**Mus musculus Non-structural maintenance of chromosomes element 1 homolog (Nsmce1) [Q9D720]**

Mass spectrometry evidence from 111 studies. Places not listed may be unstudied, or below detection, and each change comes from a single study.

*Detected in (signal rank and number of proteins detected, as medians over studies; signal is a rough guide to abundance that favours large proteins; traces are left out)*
- round spermatids  #1700 of 6100 (2 studies, 1500 to 1900)
- MIN6 cells  #2200 of 8300 (1 study)
- pancreatic cancer cells  #2400 of 7100 (1 study)
- activated CD4+ T cells  #2000 of 4600 (2 studies)
- mIMCD3 cells  #2200 of 5400 (1 study)
- NIH-3T3 cells  #2600 of 6800 (1 study)
- spinal cord stem cell cultures  #2800 of 7700 (1 study)
- spinal cord macrophages  #3000 of 8400 (1 study)
- CD4+ T cells  #3100 of 7100 (7 studies, 2700 to 3400)
- bone marrow inflammatory monocytes  #3000 of 6700 (1 study)
- activated splenocytes  #2700 of 5000 (1 study)
- B cells  #3000 of 6000 (3 studies, 2300 to 3800)
- testis  #3500 of 8400 (3 studies, 2400 to 3500)
- spermatogonia  #3300 of 7300 (1 study)
- morula  #2200 of 3300 (1 study)
- activated B cells  #3500 of 7800 (2 studies, 3000 to 4000)
- retinal progenitor cells  #2800 of 4700 (1 study)
- hematopoietic progenitor cells  #3300 of 6600 (1 study)
- NSC-34 cells  #3200 of 6300 (1 study)
- pluripotent stem cells  #3500 of 7000 (1 study)
- Th2 cells  #3500 of 7200 (2 studies, 2700 to 4400)
- embryonic stem cells  #3400 of 6400 (11 studies, middle half 2800 to 3500)
- Neuro-2a cells  #3700 of 7200 (2 studies)
- CD8+ T cells  #3600 of 6700 (9 studies, middle half 3300 to 3700)
- immortalized bone marrow-derived macrophages  #3100 of 5100 (1 study)
- spermatocytes  #3700 of 7000 (1 study)
- LLC cells  #3300 of 5500 (1 study)
- brain endothelial cells  #3300 of 5500 (1 study)
- ML-1 cells  #3800 of 7000 (1 study)
- Ba/F3 cells  #3500 of 5700 (1 study)
- T cells  #3800 of 6800 (2 studies, 3200 to 4400)
- blood progenitor cells  #4200 of 8300 (1 study)
- IMG microglial cells  #4300 of 8100 (1 study)
- bone marrow-derived macrophages  #4200 of 7800 (1 study)
- spleen B cells  #3700 of 5900 (2 studies, 3600 to 3800)
- Hepa 1-6 cells  #4200 of 7800 (1 study)
- small cell lung cancer cells  #3600 of 5700 (1 study)
- anterior presomitic mesoderm  #4200 of 7500 (1 study)
- somites  #4200 of 7500 (1 study)
- lymph node T cells  #4000 of 7000 (1 study)
- muscle stem cells  #4000 of 6900 (1 study)
- C2C12 cells  #4100 of 7200 (1 study)
- spleen  #4400 of 8200 (4 studies, 4100 to 5300)
- pancreatic cancer organoids  #3500 of 5100 (1 study)
- microglia  #4200 of 7200 (4 studies, 3200 to 5400)
- posterior presomitic mesoderm  #4300 of 7400 (1 study)
- bone marrow  #4400 of 7600 (2 studies, 4200 to 4500)
- MutuDC cells  #4100 of 6400 (1 study)
- embryonic fibroblasts  #4600 of 8200 (5 studies, 3600 to 6200)
- primary myoblasts  #4000 of 6000 (1 study)
- CGR8 cells  #4000 of 6000 (1 study)
- thymus  #4800 of 7900 (2 studies, 4100 to 5400)
- γδT17 cells  #4200 of 6100 (1 study)
- N9 microglia  #4400 of 6300 (1 study)
- cytotoxic T cells  #4600 of 6800 (3 studies, 4400 to 4700)
- neuroblastoma tumor  #5100 of 8200 (2 studies, 3800 to 6400)
- retina  #5200 of 7700 (1 study)
- embryo head  #5100 of 7400 (1 study)
- primary neurons  #6000 of 9200 (1 study)

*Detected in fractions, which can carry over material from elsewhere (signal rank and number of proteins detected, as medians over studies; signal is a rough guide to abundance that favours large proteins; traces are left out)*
- embryonic stem cells, chromatin  #2100 of 7900 (1 study)

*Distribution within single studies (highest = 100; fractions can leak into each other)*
- fractions of neural stem cells: nucleus 100, whole 40, cytosol 31

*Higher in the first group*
- 2i + LIF medium vs serum + LIF medium [chromatin purified by SPACE from 46C mouse embryonic stem cells]: 1.7-fold (n=2)
- Psmb7 knockout vs ROSA control knockout, both stimulated with LPS [RAW264.7-Dox-Cas9 mouse macrophage cells with Cas9 induced by doxycycline]: 1.5-fold (n=3)

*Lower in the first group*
- activated vs naive [primary B cells from mouse lymph nodes]: 18-fold (n=3)
- anti-CD40 (40 h) vs naive [B cells purified from lymph nodes of adult C57BL/6 mice]: 5.6-fold (n=3)
- anti-CD40 + IL-4 (40 h) vs naive [B cells purified from lymph nodes of adult C57BL/6 mice]: 4.3-fold (n=3)
- anti-IgM + IL-4 (40 h) vs naive [B cells purified from lymph nodes of adult C57BL/6 mice]: 4.6-fold (n=3)
- midostaurin (100 nM, 24 h) vs untreated [subcellular fractions of mouse Ba/F3 cells expressing FLT3-ITD in the juxtamembrane domain]: 1.8-fold (n=3)
- 2iL to serum/LIF for 1 day vs 2iL [mouse E14Tg2a embryonic stem cells]: quantified only in 2iL ground state (n=3)
- Ctu1 knockout vs control, both with 50 nM rapamycin [mouse EPP2 pancreatic cancer cells with doxycycline-induced Cas9]: 1.5-fold (n=5)
- Elp3 knockout vs control, both with 50 nM rapamycin [mouse EPP2 pancreatic cancer cells with doxycycline-induced Cas9]: 1.5-fold (n=5)
- 96 h vs 0 h [mouse embryonic stem cell-derived gastruloids]: 1.5-fold (n=3)
- 4 weeks vs 1 week of age [kidney of C57BL/6J mice]: 1.8-fold (n=10)
- Neisseria OMVs (50 µg/mL, 24 h) vs PBS [mouse macrophages in culture]: 2-fold (n=3)
- IL-4 vs untreated [cultured primary mouse mast cells]: 2.1-fold (n=4)
- IgE and IL-4 vs untreated [cultured primary mouse mast cells]: 1.9-fold (n=4)
- NHWD870 (4 mg/kg, 3 weeks) vs untreated [testis of six-week-old male C57 mice]: 1.5-fold (n=3)

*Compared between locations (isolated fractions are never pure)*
- lung vs liver [Mus musculus membranes]: 3-fold lower (n=3)
- nucleus vs whole cell input [mouse neural stem cells]: 2.5-fold higher (n=4)
- nucleus vs cytosol [mouse neural stem cells]: 3.2-fold higher (n=4)
- pDC vs cDC2 [Mus musculus]: 1.6-fold lower (n=4)